## Rhodanobacter sp. FW104-10B01 planktonic cells in NLDM medium: pH 4 versus pH 7

Rhodanobacter strains thrive in acidic, nitrate-rich contaminated groundwater, and low pH is one of the stresses the study links to biofilm formation. Here free-swimming cells of strain FW104-10B01 were grown in NLDM medium at pH 4 and compared with cells grown at pH 7 by label-free proteomics.

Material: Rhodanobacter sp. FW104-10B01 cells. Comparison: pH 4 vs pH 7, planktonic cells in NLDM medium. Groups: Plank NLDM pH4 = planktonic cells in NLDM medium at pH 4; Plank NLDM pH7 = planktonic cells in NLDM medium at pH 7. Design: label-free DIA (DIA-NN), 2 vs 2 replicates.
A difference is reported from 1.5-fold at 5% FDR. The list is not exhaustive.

Of 1404 proteins tested, 222 were higher and 168 lower in “Plank NLDM pH4” than in “Plank NLDM pH7”.

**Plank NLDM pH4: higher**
Id	Protein name	Fold change	Replicates agreeing
bepA_9	Beta-barrel assembly-enhancing protease	83-fold	2/2
FHOMJJCM_02920	hypothetical protein	53-fold	2/2
xpkA	Xylulose-5-phosphate phosphoketolase	28-fold	2/2
degP	Periplasmic serine endoprotease DegP	24-fold	2/2
cydA	Cytochrome bd-I ubiquinol oxidase subunit 1	23-fold	2/2
FHOMJJCM_03384	hypothetical protein	21-fold	2/2
bcp_1	Putative peroxiredoxin	21-fold	2/2
bepA_6	Beta-barrel assembly-enhancing protease	17-fold	2/2
mip_2	Peptidyl-prolyl cis-trans isomerase Mip	13-fold	2/2
FHOMJJCM_02921	hypothetical protein	11-fold	2/2
FHOMJJCM_02676	hypothetical protein	10-fold	2/2
FHOMJJCM_03251	hypothetical protein	9.6-fold	2/2
sufD	FeS cluster assembly protein SufD	8.5-fold	2/2
FHOMJJCM_02709	hypothetical protein	8.5-fold	2/2
pgaC	Poly-beta-1,6-N-acetyl-D-glucosamine synthase	8.4-fold	2/2
hsdR_2	Type I restriction enzyme EcoR124II R protein	7.8-fold	2/2
FHOMJJCM_02132	hypothetical protein	7.7-fold	2/2
lolB	Outer-membrane lipoprotein LolB	7.7-fold	2/2
csd	putative cysteine desulfurase	7.7-fold	2/2
anr_2	Transcriptional activator protein Anr	7.3-fold	2/2
FHOMJJCM_02895	hypothetical protein	7.3-fold	2/2
FHOMJJCM_00244	hypothetical protein	6.9-fold	2/2
modA	Molybdate-binding periplasmic protein	6.8-fold	2/2
FHOMJJCM_00546	hypothetical protein	6.5-fold	2/2
FHOMJJCM_01208	hypothetical protein	6.4-fold	2/2
FHOMJJCM_01551	hypothetical protein	6.2-fold	2/2
tsaD	tRNA N6-adenosine threonylcarbamoyltransferase	6-fold	2/2
FHOMJJCM_00544	hypothetical protein	5.9-fold	2/2
ycdF_2	Glucose 1-dehydrogenase 2	5.7-fold	2/2
ppk_1	Polyphosphate kinase	5.6-fold	2/2
mrcB	Penicillin-binding protein 1B	5.5-fold	2/2
FHOMJJCM_01990	Succinyl-CoA:acetate CoA-transferase	5.2-fold	2/2
FHOMJJCM_00239	hypothetical protein	5.2-fold	2/2
FHOMJJCM_00831	hypothetical protein	5-fold	2/2
sufC	putative ATP-dependent transporter SufC	5-fold	2/2
pstB	Phosphate import ATP-binding protein PstB	5-fold	2/2
trxC	Thioredoxin 2	4.9-fold	2/2
higB-2	Toxin HigB-2	4.8-fold	2/2
FHOMJJCM_03106	putative CtpA-like serine protease	4.8-fold	2/2
FHOMJJCM_02147	hypothetical protein	4.7-fold	2/2
murG	UDP-N-acetylglucosamine--N-acetylmuramyl-(pentape ptide) pyrophosphoryl-undecaprenol N-acetylglucosamine transferase	4.7-fold	2/2
degQ	Periplasmic pH-dependent serine endoprotease DegQ	4.7-fold	2/2
axeA1	Acetylxylan esterase	4.5-fold	2/2
FHOMJJCM_03197	hypothetical protein	4.5-fold	2/2
murA	UDP-N-acetylglucosamine 1-carboxyvinyltransferase	4.5-fold	2/2
FHOMJJCM_00547	hypothetical protein	4.5-fold	2/2
FHOMJJCM_01613	hypothetical protein	4.4-fold	2/2
FHOMJJCM_01228	hypothetical protein	4.3-fold	2/2
FHOMJJCM_02682	Alpha-amylase	4.2-fold	2/2
FHOMJJCM_00133	hypothetical protein	4.1-fold	2/2
FHOMJJCM_03308	hypothetical protein	4.1-fold	2/2
pta	Phosphate acetyltransferase	4-fold	2/2
FHOMJJCM_02375	hypothetical protein	4-fold	2/2
FHOMJJCM_01359	hypothetical protein	3.8-fold	2/2
rsuA	Ribosomal small subunit pseudouridine synthase A	3.8-fold	2/2
emrA_1	Multidrug export protein EmrA	3.7-fold	2/2
FHOMJJCM_01091	hypothetical protein	3.6-fold	2/2
dat	Diaminobutyrate--2-oxoglutarate aminotransferase	3.6-fold	2/2
slp_2	Outer membrane protein slp	3.6-fold	2/2
pdxA	4-hydroxythreonine-4-phosphate dehydrogenase	3.5-fold	2/2
pepN_2	Aminopeptidase N	3.5-fold	2/2
FHOMJJCM_02686	hypothetical protein	3.5-fold	2/2
creC	Sensor protein CreC	3.4-fold	2/2
FHOMJJCM_01092	hypothetical protein	3.4-fold	2/2
FHOMJJCM_02199	hypothetical protein	3.4-fold	2/2
rsmA_2	Ribosomal RNA small subunit methyltransferase A	3.3-fold	2/2
ccmH_1	Cytochrome c-type biogenesis protein CcmH	3.3-fold	2/2
FHOMJJCM_02749	hypothetical protein	3-fold	2/2
oprM	Outer membrane protein OprM	3-fold	2/2
rebH	Flavin-dependent tryptophan halogenase RebH	3-fold	2/2
ppk_2	Polyphosphate kinase	2.9-fold	2/2
acs	Acetyl-coenzyme A synthetase	2.9-fold	2/2
anr_3	Transcriptional activator protein Anr	2.9-fold	2/2
FHOMJJCM_02371	hypothetical protein	2.8-fold	2/2
fpr	Ferredoxin--NADP reductase	2.8-fold	2/2
FHOMJJCM_00554	hypothetical protein	2.7-fold	2/2
wbpA_1	UDP-N-acetyl-D-glucosamine 6-dehydrogenase	2.7-fold	2/2
fusA_1	Elongation factor G 1	2.7-fold	2/2
mtnC	Enolase-phosphatase E1	2.7-fold	2/2
FHOMJJCM_03537	hypothetical protein	2.7-fold	2/2
fabF_1	3-oxoacyl-[acyl-carrier-protein] synthase 2	2.7-fold	2/2
iorB	Isoquinoline 1-oxidoreductase subunit beta	2.6-fold	2/2
phoB	Phosphate regulon transcriptional regulatory protein PhoB	2.6-fold	2/2
ohrB	Organic hydroperoxide resistance protein OhrB	2.6-fold	2/2
FHOMJJCM_02683	Alpha-xylosidase BoGH31A	2.6-fold	2/2
der_1		2.6-fold	2/2
ccmH_2	Cytochrome c-type biogenesis protein CcmH	2.6-fold	2/2
proP_1	Proline/betaine transporter	2.6-fold	2/2
degU_1	Transcriptional regulatory protein DegU	2.5-fold	2/2
ycdF_1	Glucose 1-dehydrogenase 2	2.5-fold	2/2
exbD_3	Biopolymer transport protein ExbD	2.4-fold	2/2
lepB	Signal peptidase I	2.4-fold	2/2
ygfZ	tRNA-modifying protein YgfZ	2.4-fold	2/2
lolE	Lipoprotein-releasing system transmembrane protein LolE	2.4-fold	2/2
FHOMJJCM_02071	hypothetical protein	2.4-fold	2/2
algA	Alginate biosynthesis protein AlgA	2.4-fold	2/2
andAa	Anthranilate 1,2-dioxygenase system ferredoxin--NAD(+) reductase component	2.3-fold	2/2
exbB_2	Biopolymer transport protein ExbB	2.3-fold	2/2
deaD	ATP-dependent RNA helicase DeaD	2.3-fold	2/2
FHOMJJCM_03365	hypothetical protein	2.3-fold	2/2
sseB	Putative thiosulfate sulfurtransferase SseB	2.3-fold	2/2
tsaB	tRNA threonylcarbamoyladenosine biosynthesis protein TsaB	2.3-fold	2/2
FHOMJJCM_02165	hypothetical protein	2.3-fold	2/2
FHOMJJCM_01324	hypothetical protein	2.3-fold	2/2
gstB_2	Glutathione S-transferase GST-6.0	2.2-fold	2/2
creB	Transcriptional regulatory protein CreB	2.2-fold	2/2
mdtA_3	Multidrug resistance protein MdtA	2.2-fold	2/2
FHOMJJCM_01485	18 kDa heat shock protein	2.2-fold	2/2
FHOMJJCM_00106	6-phosphogluconate dehydrogenase, NAD(+)-dependent, decarboxylating	2.2-fold	2/2
FHOMJJCM_00433	hypothetical protein	2.1-fold	2/2
hemL	Glutamate-1-semialdehyde 2,1-aminomutase	2.1-fold	2/2
polA_1	DNA polymerase I	2.1-fold	2/2
fadE_2	putative acyl-CoA dehydrogenase	2.1-fold	2/2
phaB_2	Acetoacetyl-CoA reductase	2-fold	2/2
dcsD	O-ureido-L-serine synthase	2-fold	2/2
FHOMJJCM_03250	hypothetical protein	2-fold	2/2
dpp5_3	Dipeptidyl-peptidase 5	2-fold	2/2
ftsY	Signal recognition particle receptor FtsY	2-fold	2/2
mraZ	Transcriptional regulator MraZ	2-fold	2/2
yhdN_2	General stress protein 69	1.9-fold	2/2
FHOMJJCM_03205	hypothetical protein	1.9-fold	2/2
sppA	Protease 4	1.9-fold	2/2
acrA	Multidrug efflux pump subunit AcrA	1.9-fold	2/2
paeR7IR	Type-2 restriction enzyme PaeR7I	1.9-fold	2/2
murF	UDP-N-acetylmuramoyl-tripeptide--D-alanyl-D-alani ne ligase	1.9-fold	2/2
sucD	Succinate--CoA ligase	1.9-fold	2/2
ptpA	Prolyl tripeptidyl peptidase	1.9-fold	2/2
ftsA_1	Cell division protein FtsA	1.9-fold	2/2
chrR_1	Chromate reductase	1.8-fold	2/2
slp_1	Outer membrane protein slp	1.8-fold	2/2
btuB_5	Vitamin B12 transporter BtuB	1.8-fold	2/2
FHOMJJCM_02070	hypothetical protein	1.8-fold	2/2
calB	Coniferyl aldehyde dehydrogenase	1.8-fold	2/2
nosZ	Nitrous-oxide reductase	1.8-fold	2/2
mscM	Miniconductance mechanosensitive channel MscM	1.8-fold	2/2
lolA	Outer-membrane lipoprotein carrier protein	1.8-fold	2/2
ywaD	Aminopeptidase YwaD	1.8-fold	2/2
bfr_2	Bacterioferritin	1.8-fold	2/2
FHOMJJCM_02680	hypothetical protein	1.8-fold	2/2
namA	NADPH dehydrogenase	1.8-fold	2/2
pmbA	Metalloprotease PmbA	1.8-fold	2/2
phoP_1	Transcriptional regulatory protein PhoP	1.8-fold	2/2
fcuA	Ferrichrome receptor FcuA	1.7-fold	2/2
bamB	Outer membrane protein assembly factor BamB	1.7-fold	2/2
arpC	Antibiotic efflux pump outer membrane protein ArpC	1.7-fold	2/2
dps_2	DNA protection during starvation protein	1.7-fold	2/2
surA	Chaperone SurA	1.7-fold	2/2
fumC	Fumarate hydratase class II	1.7-fold	2/2
glmS_2	Glutamine--fructose-6-phosphate aminotransferase [isomerizing]	1.7-fold	2/2
cbpA_2	Curved DNA-binding protein	1.7-fold	2/2
fadI	3-ketoacyl-CoA thiolase	1.7-fold	2/2
acsA	Acetyl-coenzyme A synthetase	1.7-fold	2/2
aruC	Succinylornithine transaminase/acetylornithine aminotransferase	1.7-fold	2/2
egtA	Glutamate--cysteine ligase EgtA	1.6-fold	2/2
FHOMJJCM_00015	hypothetical protein	1.6-fold	2/2
phhA	Phenylalanine-4-hydroxylase	1.6-fold	2/2
emrA_2	Multidrug export protein EmrA	1.6-fold	2/2
mlaD	putative phospholipid ABC transporter-binding protein MlaD	1.6-fold	2/2
htpG	Chaperone protein HtpG	1.6-fold	2/2
gtaB	UTP--glucose-1-phosphate uridylyltransferase	1.6-fold	2/2
oprF	Outer membrane porin F	1.6-fold	2/2
acuI	putative acrylyl-CoA reductase AcuI	1.6-fold	2/2
dadA1	D-amino acid dehydrogenase 1	1.6-fold	2/2
bshA_1	N-acetyl-alpha-D-glucosaminyl L-malate synthase	1.6-fold	2/2
hslU_1	ATP-dependent protease ATPase subunit HslU	1.6-fold	2/2
hslU_2	ATP-dependent protease ATPase subunit HslU	1.6-fold	2/2
phoU	Phosphate-specific transport system accessory protein PhoU	1.6-fold	2/2
hppA	K(+)-insensitive pyrophosphate-energized proton pump	1.6-fold	2/2
uvrA	UvrABC system protein A	1.6-fold	2/2
prpD	2-methylcitrate dehydratase	1.6-fold	2/2
glnA	Glutamine synthetase	1.5-fold	2/2
pcm_3	Protein-L-isoaspartate O-methyltransferase	1.5-fold	2/2
trxB	Thioredoxin reductase	1.5-fold	2/2
rmd	GDP-6-deoxy-D-mannose reductase	1.5-fold	2/2
ftsZ	Cell division protein FtsZ	1.5-fold	2/2

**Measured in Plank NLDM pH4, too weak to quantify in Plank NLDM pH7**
Gene or accession	Protein name	Replicates detected
FHOMJJCM_00874	hypothetical protein	2/2
FHOMJJCM_03439	putative HTH-type transcriptional regulator	2/2
FHOMJJCM_01130	hypothetical protein	2/2
bpoA2	Non-haem bromoperoxidase BPO-A2	2/2
sufB	FeS cluster assembly protein SufB	2/2
bioC_3	Malonyl-[acyl-carrier protein] O-methyltransferase	2/2
ykuV	Thiol-disulfide oxidoreductase YkuV	2/2
qseC_3	Sensor protein QseC	2/2
FHOMJJCM_03030	hypothetical protein	2/2
sigM	ECF RNA polymerase sigma factor SigM	2/2
btrR	L-glutamine:2-deoxy-scyllo-inosose aminotransferase	2/2
FHOMJJCM_02917	hypothetical protein	2/2
FHOMJJCM_02918	hypothetical protein	2/2
FHOMJJCM_00246	hypothetical protein	2/2
basR	Transcriptional regulatory protein BasR	2/2
cydB	Cytochrome bd-I ubiquinol oxidase subunit 2	2/2
mdtA_2	Multidrug resistance protein MdtA	2/2
amn	AMP nucleosidase	2/2
lapB_4	Lipopolysaccharide assembly protein B	2/2
FHOMJJCM_02746	hypothetical protein	2/2
ftsQ	Cell division protein FtsQ	2/2
FHOMJJCM_00118	hypothetical protein	2/2
adhT	Alcohol dehydrogenase	2/2
FHOMJJCM_01180	hypothetical protein	2/2
tesA	Esterase TesA	2/2
malK	Maltose/maltodextrin import ATP-binding protein MalK	2/2
FHOMJJCM_03275	hypothetical protein	2/2
lpd_2	Dihydrolipoyl dehydrogenase	2/2
FHOMJJCM_02236	hypothetical protein	2/2
rpoE_3	ECF RNA polymerase sigma-E factor	2/2
FHOMJJCM_02730	hypothetical protein	2/2
FHOMJJCM_00945	hypothetical protein	2/2
fabG_5	3-oxoacyl-[acyl-carrier-protein] reductase FabG	2/2
FHOMJJCM_01082	hypothetical protein	2/2
radA	DNA repair protein RadA	2/2
FHOMJJCM_02322	hypothetical protein	2/2
FHOMJJCM_00142	hypothetical protein	2/2
FHOMJJCM_02772	hypothetical protein	2/2
FHOMJJCM_01291	hypothetical protein	2/2
gmk	Guanylate kinase	2/2
pyrC_1	Dihydroorotase	2/2
tagG	Teichoic acid translocation permease protein TagG	2/2
FHOMJJCM_00928	hypothetical protein	2/2
msrB_2	Peptide methionine sulfoxide reductase MsrB	2/2
psiF	Phosphate starvation-inducible protein PsiF	2/2
FHOMJJCM_03325	hypothetical protein	2/2
ccmE	Cytochrome c-type biogenesis protein CcmE	2/2

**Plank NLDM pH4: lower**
Id	Description	Fold change	Replicates agreeing
bfrD	putative TonB-dependent receptor BfrD	80-fold	2/2
ilvC	Ketol-acid reductoisomerase (NADP(+))	60-fold	2/2
FHOMJJCM_02569	hypothetical protein	51-fold	2/2
glk_1	Glucokinase	43-fold	2/2
btuB_2	Vitamin B12 transporter BtuB	20-fold	2/2
FHOMJJCM_01306	hypothetical protein	17-fold	2/2
pilY1_2	Type IV pilus biogenesis factor PilY1	16-fold	2/2
cheV	Chemotaxis protein CheV	14-fold	2/2
bdlA	Biofilm dispersion protein BdlA	13-fold	2/2
fliM	Flagellar motor switch protein FliM	12-fold	2/2
narY	Respiratory nitrate reductase 2 beta chain	10-fold	2/2
FHOMJJCM_02620	hypothetical protein	10-fold	2/2
FHOMJJCM_03457	hypothetical protein	9.2-fold	2/2
tar	Methyl-accepting chemotaxis protein II	9-fold	2/2
fiu	Catecholate siderophore receptor Fiu	9-fold	2/2
ypfD	30S ribosomal protein S1	8.9-fold	2/2
cheA_1	Chemotaxis protein CheA	8.1-fold	2/2
FHOMJJCM_02094	hypothetical protein	8-fold	2/2
FHOMJJCM_02022	hypothetical protein	7.2-fold	2/2
glnE	Bifunctional glutamine synthetase adenylyltransferase/adenylyl-removing enzyme	6.7-fold	2/2
slyD_2	FKBP-type peptidyl-prolyl cis-trans isomerase SlyD	5.7-fold	2/2
narG	Respiratory nitrate reductase 1 alpha chain	5.6-fold	2/2
FHOMJJCM_03145	hypothetical protein	5.6-fold	2/2
FHOMJJCM_03183	hypothetical protein	5.2-fold	2/2
dapb2_1	Dipeptidyl aminopeptidase BII	4.8-fold	2/2
glpR	Glycerol-3-phosphate regulon repressor	4.8-fold	2/2
epsE_1	Type II secretion system protein E	4.7-fold	2/2
norB_2	Nitric oxide reductase subunit B	4.7-fold	2/2
cirA_3	Colicin I receptor	4.6-fold	2/2
trg_2	Methyl-accepting chemotaxis protein III	4.6-fold	2/2
FHOMJJCM_01860	hypothetical protein	4.3-fold	2/2
grxD_2	Glutaredoxin 4	4.1-fold	2/2
FHOMJJCM_03479	hypothetical protein	3.8-fold	2/2
ychF	Ribosome-binding ATPase YchF	3.8-fold	2/2
slyD_1	FKBP-type peptidyl-prolyl cis-trans isomerase SlyD	3.8-fold	2/2
cheW_2	Chemotaxis protein CheW	3.7-fold	2/2
trpC	Indole-3-glycerol phosphate synthase	3.7-fold	2/2
cdd	Cytidine deaminase	3.7-fold	2/2
fbp_2	FK506-binding protein	3.6-fold	2/2
FHOMJJCM_01652	hypothetical protein	3.5-fold	2/2
FHOMJJCM_02577	hypothetical protein	3.4-fold	2/2
zraR_2	Transcriptional regulatory protein ZraR	3.4-fold	2/2
FHOMJJCM_01159	hypothetical protein	3.4-fold	2/2
FHOMJJCM_01601	hypothetical protein	3.4-fold	2/2
cheA_2	Chemotaxis protein CheA	3.4-fold	2/2
nfuA	Fe/S biogenesis protein NfuA	3.3-fold	2/2
FHOMJJCM_02043	hypothetical protein	3.3-fold	2/2
cspA_4	Major cold shock protein CspA	3.3-fold	2/2
trg_1	Methyl-accepting chemotaxis protein III	3.2-fold	2/2
FHOMJJCM_03576	hypothetical protein	3-fold	2/2
teaD_1	TRAP-T-associated universal stress protein TeaD	3-fold	2/2
rpoN	RNA polymerase sigma-54 factor	2.9-fold	2/2
secY	Protein translocase subunit SecY	2.9-fold	2/2
bepA_5	Beta-barrel assembly-enhancing protease	2.9-fold	2/2
yvoA	HTH-type transcriptional repressor YvoA	2.9-fold	2/2
FHOMJJCM_01653	hypothetical protein	2.8-fold	2/2
agaAII	N-acetylgalactosamine-6-phosphate deacetylase	2.7-fold	2/2
FHOMJJCM_02534	hypothetical protein	2.7-fold	2/2
fliN	Flagellar motor switch protein FliN	2.6-fold	2/2
FHOMJJCM_02821	hypothetical protein	2.6-fold	2/2
nrdA	Ribonucleoside-diphosphate reductase 1 subunit alpha	2.6-fold	2/2
FHOMJJCM_01097	Thermostable monoacylglycerol lipase	2.6-fold	2/2
FHOMJJCM_00416	hypothetical protein	2.5-fold	2/2
FHOMJJCM_00363	putative HTH-type transcriptional regulator	2.4-fold	2/2
aroE	Shikimate dehydrogenase (NADP(+))	2.4-fold	2/2
FHOMJJCM_00029	hypothetical protein	2.3-fold	2/2
nrdZ	Vitamin B12-dependent ribonucleoside-diphosphate reductase	2.3-fold	2/2
ccpA_2	Cytochrome c551 peroxidase	2.3-fold	2/2
pilT_1	Twitching mobility protein	2.3-fold	2/2
ppc	Phosphoenolpyruvate carboxylase	2.3-fold	2/2
FHOMJJCM_01223	hypothetical protein	2.3-fold	2/2
cspA_1	putative cold shock protein A	2.1-fold	2/2
typA	GTP-binding protein TypA/BipA	2.1-fold	2/2
rapA_1	RNA polymerase-associated protein RapA	2.1-fold	2/2
ppiA	Peptidyl-prolyl cis-trans isomerase A	2.1-fold	2/2
FHOMJJCM_00748	hypothetical protein	2-fold	2/2
asnB_1	Asparagine synthetase B [glutamine-hydrolyzing]	2-fold	2/2
cheB1	Chemotaxis response regulator protein-glutamate methylesterase of group 1 operon	2-fold	2/2
pilT_3	Twitching mobility protein	2-fold	2/2
tagH	Teichoic acids export ATP-binding protein TagH	2-fold	2/2
rpsS	30S ribosomal protein S19	2-fold	2/2
glmS_1	Glutamine--fructose-6-phosphate aminotransferase [isomerizing]	1.9-fold	2/2
FHOMJJCM_03426	hypothetical protein	1.9-fold	2/2
cheB	Chemotaxis response regulator protein-glutamate methylesterase	1.9-fold	2/2
FHOMJJCM_03438	hypothetical protein	1.9-fold	2/2
lpxC	UDP-3-O-acyl-N-acetylglucosamine deacetylase	1.9-fold	2/2
cheY	Chemotaxis protein CheY	1.8-fold	2/2
edd	Phosphogluconate dehydratase	1.8-fold	2/2
FHOMJJCM_01251	hypothetical protein	1.8-fold	2/2
rplY	50S ribosomal protein L25	1.8-fold	2/2
purK	N5-carboxyaminoimidazole ribonucleotide synthase	1.8-fold	2/2
rpsT	30S ribosomal protein S20	1.8-fold	2/2
rpsP	30S ribosomal protein S16	1.7-fold	2/2
FHOMJJCM_01055	putative FAD-linked oxidoreductase	1.7-fold	2/2
rpmC	50S ribosomal protein L29	1.7-fold	2/2
ftsA_2	Cell division protein FtsA	1.7-fold	2/2
fabD	Malonyl CoA-acyl carrier protein transacylase	1.7-fold	2/2
FHOMJJCM_00875	hypothetical protein	1.7-fold	2/2
rplX	50S ribosomal protein L24	1.7-fold	2/2
adoK	Adenosine kinase	1.7-fold	2/2
bluR	HTH-type transcriptional repressor BluR	1.7-fold	2/2
ppiB	putative peptidyl-prolyl cis-trans isomerase	1.7-fold	2/2
FHOMJJCM_02924	hypothetical protein	1.7-fold	2/2
FHOMJJCM_02590	hypothetical protein	1.6-fold	2/2
rpsI	30S ribosomal protein S9	1.6-fold	2/2
dnaA	Chromosomal replication initiator protein DnaA	1.6-fold	2/2
teaD_2	TRAP-T-associated universal stress protein TeaD	1.6-fold	2/2
kdsD_2	Arabinose 5-phosphate isomerase KdsD	1.6-fold	2/2
trxA	Thioredoxin 1	1.6-fold	2/2
scpB	Segregation and condensation protein B	1.6-fold	2/2
rplQ	50S ribosomal protein L17	1.6-fold	2/2
glnS	Glutamine--tRNA ligase	1.6-fold	2/2
fabA	3-hydroxydecanoyl-[acyl-carrier-protein] dehydratase	1.6-fold	2/2
rpoD	RNA polymerase sigma factor RpoD	1.6-fold	2/2
FHOMJJCM_02923	hypothetical protein	1.6-fold	2/2
FHOMJJCM_03269	hypothetical protein	1.6-fold	2/2
rpmA	50S ribosomal protein L27	1.6-fold	2/2
frzE	Gliding motility regulatory protein	1.6-fold	2/2
rpmB	50S ribosomal protein L28	1.6-fold	2/2
rplS	50S ribosomal protein L19	1.6-fold	2/2
rpsR	30S ribosomal protein S18	1.6-fold	2/2
rpmD	50S ribosomal protein L30	1.6-fold	2/2
rplI	50S ribosomal protein L9	1.6-fold	2/2
rplO	50S ribosomal protein L15	1.5-fold	2/2
fliC	B-type flagellin	1.5-fold	2/2
pntAA	NAD(P) transhydrogenase subunit alpha part 1	1.5-fold	2/2
rpsC	30S ribosomal protein S3	1.5-fold	2/2
rpsM	30S ribosomal protein S13	1.5-fold	2/2
rplU	50S ribosomal protein L21	1.5-fold	2/2
rplB	50S ribosomal protein L2	1.5-fold	2/2
FHOMJJCM_00140	putative zinc protease	1.5-fold	2/2
FHOMJJCM_01358	hypothetical protein	1.5-fold	2/2
hflC_1	Modulator of FtsH protease HflC	1.5-fold	2/2
eda	KHG/KDPG aldolase	1.5-fold	2/2
rplC	50S ribosomal protein L3	1.5-fold	2/2

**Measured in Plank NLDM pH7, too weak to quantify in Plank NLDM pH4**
Gene or accession	Description	Replicates detected
mcp4	Methyl-accepting chemotaxis protein 4	2/2
FHOMJJCM_02557	hypothetical protein	2/2
ntrC	Nitrogen assimilation regulatory protein	2/2
epsF_2	Type II secretion system protein F	2/2
FHOMJJCM_02570	hypothetical protein	2/2
fucP_1	L-fucose-proton symporter	2/2
gph_2	Phosphoglycolate phosphatase	2/2
cheR	Chemotaxis protein methyltransferase	2/2
ilvD	Dihydroxy-acid dehydratase	2/2
ilvE_2	Branched-chain-amino-acid aminotransferase	2/2
ybjJ	Inner membrane protein YbjJ	2/2
dcsG	Cycloserine biosynthesis protein DcsG	2/2
garA	Glycogen accumulation regulator GarA	2/2
leuB	3-isopropylmalate dehydrogenase	2/2
metH_2	Methionine synthase	2/2
FHOMJJCM_01252	hypothetical protein	2/2
ahpD_2	Alkyl hydroperoxide reductase AhpD	2/2
fliF	Flagellar M-ring protein	2/2
fliG	Flagellar motor switch protein FliG	2/2
yceI_2	Protein YceI	2/2
guaA_2	GMP synthase [glutamine-hydrolyzing]	2/2
FHOMJJCM_01249	hypothetical protein	2/2
narJ	Nitrate reductase molybdenum cofactor assembly chaperone NarJ	2/2
FHOMJJCM_00233	hypothetical protein	2/2
resA_4	Thiol-disulfide oxidoreductase ResA	2/2
ytcD_2	putative HTH-type transcriptional regulator YtcD	2/2
pntB	NAD(P) transhydrogenase subunit beta	2/2
rhlE	ATP-dependent RNA helicase RhlE	2/2
blh	Beta-lactamase hydrolase-like protein	2/2
FHOMJJCM_00549	5'-nucleotidase	2/2
virA	Wide host range VirA protein	2/2
FHOMJJCM_00116	hypothetical protein	2/2
FHOMJJCM_03220	hypothetical protein	2/2

Chemotaxis and flagellar motor proteins (CheA, CheV, CheR, FliM, FliN and several methyl-accepting chemotaxis proteins) are lower at pH 4, as are respiratory nitrate reductase subunits. Envelope-stress proteins such as the periplasmic protease DegP, BepA, the sigma factor SigM and Fe-S cluster assembly proteins SufB and SufD are higher, along with the poly-N-acetylglucosamine synthase PgaC, a biofilm matrix enzyme. A comparable shift toward acid appears in biofilm cells in the same medium.